== Neurospora crassa NCU02687 (Activator 1 41 kDa subunit) ==

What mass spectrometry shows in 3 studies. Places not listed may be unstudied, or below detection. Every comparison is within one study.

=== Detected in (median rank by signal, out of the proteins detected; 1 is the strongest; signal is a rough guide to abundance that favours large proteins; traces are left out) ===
- conidia [no. 1600 of 3600 (1 study)]
- mycelium [no. 1800 of 3600 (1 study)]
- cultured cells [no. 1800 of 3200 (2 studies, 1400 to 2100)]